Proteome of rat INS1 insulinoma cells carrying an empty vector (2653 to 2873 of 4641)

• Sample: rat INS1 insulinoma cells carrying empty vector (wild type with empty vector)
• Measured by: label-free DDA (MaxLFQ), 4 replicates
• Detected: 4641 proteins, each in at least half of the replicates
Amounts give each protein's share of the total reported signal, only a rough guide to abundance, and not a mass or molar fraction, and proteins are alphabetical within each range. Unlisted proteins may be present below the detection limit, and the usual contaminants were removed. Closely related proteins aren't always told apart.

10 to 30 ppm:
symbol	protein name
A0A0G2K226	
Abhd12	Lysophosphatidylserine lipase ABHD12
Acbd5	Acyl-CoA-binding domain-containing protein 5
Adar	Double-stranded RNA-specific adenosine deaminase
Ahctf1	AT hook containing transcription factor 1
Akap1	A-kinase anchor protein 1, mitochondrial
Akt1s1	AKT1 substrate 1
Appl2	DCC-interacting protein 13-beta
Arhgap35	Rho GTPase-activating protein 35
Arih1	E3 ubiquitin-protein ligase ARIH1
Arsa	Arylsulfatase A
Ate1	Arginyl-tRNA--protein transferase 1
Atp2b4	Plasma membrane calcium-transporting ATPase 4
Bcl2l1	Bcl-2-like protein 1
Bex1	Protein BEX1-like
Bola1	BolA-like protein 1
Brcc3	Lys-63-specific deubiquitinase BRCC36
Brd7	Bromodomain containing 7
Btaf1	B-TFIID TATA-box binding protein associated factor 1
Bzw2	eIF5-mimic protein 1
Cdc16	CDC16 cell division cycle 16 homolog (S. cerevisiae)
Cdk5rap3	CDK5 regulatory subunit-associated protein 3
Cep170b	Centrosomal protein 170B
Cmss1	Protein CMSS1
Cnot7	
Cox17	Cytochrome c oxidase copper chaperone
Crybg3	Crystallin beta-gamma domain containing 3
Csnk1a1	Casein kinase I isoform alpha
Ctr9	RNA polymerase-associated protein CTR9 homolog
Cwc15	Spliceosome-associated protein CWC15 homolog
Cwf19l2	CWF19-like protein 2
Cxadr	Coxsackievirus and adenovirus receptor homolog
Cxadrl1	
Cyp51a1	Lanosterol 14-alpha demethylase
Cyth2	Cytohesin-2
Dcaf8	DDB1- and CUL4-associated factor 8
Dctn3	Dynactin 3-like 1
Ddrgk1	DDRGK domain-containing protein 1
Ddx19b	RNA helicase
Ddx50	RNA helicase
Ddx56	Probable ATP-dependent RNA helicase DDX56
Dnajc5	DnaJ homolog subfamily C member 5
Ehd4	EH-domain containing 4
Eif4g3	Eukaryotic translation initiation factor 4 gamma, 3
Elavl4	ELAV-like protein 4
Eps15	Epidermal growth factor receptor pathway substrate 15
Ercc6l	DNA excision repair protein ERCC-6-like
Eri1	3'-5' exoribonuclease 1
Exoc5	Exocyst complex component 5
Exosc3	Ribosomal RNA-processing protein 40
Exosc7	Ribosomal RNA-processing protein 42
F13b	Coagulation factor XIII B chain
Fads2	Acyl-CoA 6-desaturase
Fam136a	Protein FAM136A
Fbxl15	F-box/LRR-repeat protein 15
Fdxr	NADPH:adrenodoxin oxidoreductase, mitochondrial
Gatd1	Glutamine amidotransferase-like class 1 domain-containing protein 1
Gcat	Glycine C-acetyltransferase
Gck	Hexokinase-4
Gdpd1	Lysophospholipase D GDPD1
Gfm2	Ribosome-releasing factor 2, mitochondrial
Ggact	Gamma-glutamylaminecyclotransferase
Ggt7	Glutathione hydrolase 7
Gna13	Guanine nucleotide-binding protein subunit alpha-13
Golga4	Golgin subfamily A member 4
Gphn	Gephyrin
Gpkow	G-patch domain and KOW motifs-containing protein
Gprc5c	G-protein coupled receptor family C group 5 member C
Grhpr	Glyoxylate reductase/hydroxypyruvate reductase
Gtf2e1	General transcription factor IIE subunit 1
Gtf2f1	General transcription factor IIF subunit 1
Gtf3c1	General transcription factor 3C polypeptide 1
Gtf3c3	General transcription factor IIIC subunit 3
Hap1	Huntingtin-associated protein 1
Hat1	Histone acetyltransferase type B catalytic subunit
Hax1	HCLS1-associated protein X-1
Hells	Proliferation-associated SNF2-like protein
Hibch	3-hydroxyisobutyryl-CoA hydrolase, mitochondrial
Hmgcl	Hydroxymethylglutaryl-CoA lyase, mitochondrial
Hspbap1	HSPB1-associated protein 1
Ifi35	
Igf2r	Cation-independent mannose-6-phosphate receptor
Ikbkg	NF-kappa-B essential modulator
Ilk	Scaffold protein ILK
Ints1	Integrator complex subunit 1
Ints11	Integrator complex subunit 11
Irf2bp1	Interferon regulatory factor 2 binding protein 1
Itga3	Integrin alpha-3
Khdrbs3	KH RNA binding domain containing, signal transduction associated 3
Kif13b	Kinesin-like protein
Kif5c	Kinesin heavy chain isoform 5C
Kifc1	Kinesin-like protein KIFC1
Klc4	Kinesin light chain 4
Lmbrd2	LMBR1 domain containing 2
Lsm6	U6 snRNA-associated Sm-like protein LSm6
Lsm7	
Maged2	Melanoma-associated antigen D1
Mak16	
Map7d2	MAP7 domain-containing protein 2
Mapk15	Mitogen-activated protein kinase 15
Mboat7	Leukocyte receptor cluster member 4
Mdp1	Magnesium-dependent phosphatase 1
Mettl16	Methyltransferase-like protein
Mettl26	Methyltransferase-like 26
Mmgt1	ER membrane protein complex subunit 5
Mospd2	Motile sperm domain-containing protein 2
Mphosph10	U3 small nucleolar ribonucleoprotein protein MPP10
Mrpl15	Mitochondrial ribosomal protein L15
Mrpl23	Large ribosomal subunit protein uL23m
Mrpl27	Mitochondrial ribosomal protein L27
Mrpl47	
Mrps18b	Small ribosomal subunit protein mS40
Mrps30	Mitochondrial ribosomal protein S30
Mrps36	
Mrps5	Small ribosomal subunit protein uS5m
Msra	Mitochondrial peptide methionine sulfoxide reductase
Mtarc2	Mitochondrial amidoxime reducing component 2
Mtmr7	Myotubularin related protein 7
Nagk	N-acetyl-D-glucosamine kinase
Napb	Beta-soluble NSF attachment protein
Ncor2	Nuclear receptor co-repressor 2
Ndufb3l1	NADH dehydrogenase [ubiquinone] 1 beta subcomplex subunit 3
Nelfa	Wolf-Hirschhorn syndrome candidate 2 (Human)
Noc3l	Nucleolar complex protein 3 homolog
Nop14	NOP14 nucleolar protein
Nsa2	Ribosome biogenesis protein NSA2 homolog
Ntmt1	N-terminal Xaa-Pro-Lys N-methyltransferase 1
Nub1	Negative regulator of ubiquitin-like proteins 1
Nudt1	Oxidized purine nucleoside triphosphate hydrolase
Ocrl	Inositol polyphosphate 5-phosphatase OCRL
Odr4	Protein odr-4 homolog
Ostc	Oligosaccharyltransferase complex subunit OSTC
Otulin	ubiquitinyl hydrolase 1
Pde1c	Dual specificity calcium/calmodulin-dependent 3',5'-cyclic nucleotide phosphodiesterase 1C
Pdk1	[Pyruvate dehydrogenase (acetyl-transferring)] kinase isozyme 1, mitochondrial
Pdxp	Chronophin
Pgpep1	Pyroglutamyl-peptidase 1
Phax	Phosphorylated adapter RNA export protein
Plcb1	1-phosphatidylinositol 4,5-bisphosphate phosphodiesterase beta-1
Pnma2	PNMA family member 2
Polb	DNA polymerase beta
Polr2d	RNA polymerase II subunit D
Ppig	Peptidyl-prolyl cis-trans isomerase G
Ppm1a	Protein phosphatase 1A
Ppm1f	Protein phosphatase 1F
Ppp1r10	Serine/threonine-protein phosphatase 1 regulatory subunit 10
Ppp1r2	Protein phosphatase inhibitor 2
Ppp1r9b	Neurabin-2
Ppp2r5e	Serine/threonine-protein phosphatase 2A 56 kDa regulatory subunit
Ppp4r1	Serine/threonine-protein phosphatase 4 regulatory subunit 1
Ppp4r3b	Protein phosphatase 4, regulatory subunit 3B
Ptrhd1	peptidyl-tRNA hydrolase
Rab3ip	Rab-3A-interacting protein
Rbbp9	Serine hydrolase RBBP9
Rcor1	REST corepressor 1
Rexo2	Oligoribonuclease, mitochondrial
Rfc3	Replication factor C subunit 3
Rhog	Rho-related GTP-binding protein RhoG
Rnf2	E3 ubiquitin-protein ligase RING2
Rph3al	Rab effector Noc2
Rpl7l1	Ribosomal protein L7-like 1
Rpp30	Ribonuclease P/MRP subunit p30
Rprd2	Regulation of nuclear pre-mRNA domain containing 2
Rps6ka5	non-specific serine/threonine protein kinase
RragB/Rraga	Ras-related GTP-binding protein B
Rrp1	Ribosomal RNA processing 1
Sbds	Ribosome maturation protein SBDS
Scaf4	SR-related and CTD-associated factor 4
Scrn2	Secernin-2
Scyl2	SCY1-like protein 2
Sf3b6	Splicing factor 3B, subunit 6
Slc12a9	Solute carrier family 12 member 9
Slc36a1	Proton-coupled amino acid transporter 1
Slc38a2	Sodium-coupled neutral amino acid symporter 2
Slc4a1ap	Solute carrier family 4 member 1 adaptor protein
Slc8a1	Sodium/calcium exchanger 1
Smad4	Mothers against decapentaplegic homolog 4
Smarcad1	SWI/SNF-related matrix-associated actin-dependent regulator of chromatin subfamily A containing DEAD/H box 1
Smyd2	N-lysine methyltransferase SMYD2
Spg7	Mitochondrial inner membrane m-AAA protease component paraplegin
Spint2	Kunitz-type protease inhibitor 2
Spock2	SPARC/osteonectin, cwcv and kazal like domains proteoglycan 2
Srp9	Signal recognition particle 9 kDa protein
Srpk2	non-specific serine/threonine protein kinase
Srrm1	Serine/arginine repetitive matrix protein 1
Srsf9	Serine/arginine-rich splicing factor 9
St3gal1	
Strn3	Striatin-3
Stx5	Syntaxin-5
Swi5	DNA repair protein SWI5 homolog
Tbce	Tubulin-specific chaperone E
Tbl3	Transducin beta-like protein 3
Tgm2	Protein-glutamine gamma-glutamyltransferase 2
Timm10	Mitochondrial import inner membrane translocase subunit Tim10
Timm8b	Mitochondrial import inner membrane translocase subunit Tim8 B
Tle4	Transducin-like enhancer protein 4
Tmem63a	Transmembrane protein 63a
Tmtc3	dolichyl-phosphate-mannose--protein mannosyltransferase
Tor1a	Torsin-1A
Tor1aip2	Torsin-1A-interacting protein 2
Tpm1	Tropomyosin alpha-1 chain
Tram1	Translocating chain-associated membrane protein 1
Tssc4	U5 small nuclear ribonucleoprotein TSSC4
Ttyh3	Protein tweety homolog
Txlna	Taxilin alpha
Txlng	Taxilin gamma
Ube2s	Ubiquitin-conjugating enzyme E2 S
Uckl1	Uridine-cytidine kinase
Unc119b	Malectin
Usp24	Ubiquitin carboxyl-terminal hydrolase
Utp20	UTP20 small subunit processome component
Vps45	Vacuolar protein sorting-associated protein 45
Vti1b	Vesicle transport through interaction with t-SNAREs homolog 1B
Wasl	Actin nucleation-promoting factor WASL
Wdhd1	WD repeat and HMG-box DNA-binding protein 1
Wdr26	WD repeat-containing protein 26
Wdr3	WD repeat domain 3
Wdr46	WD repeat-containing protein 46
Zbed5	Zinc finger BED-type containing 5
Zgpat	Zinc finger CCCH-type with G patch domain-containing protein
Zpr1	Zinc finger protein ZPR1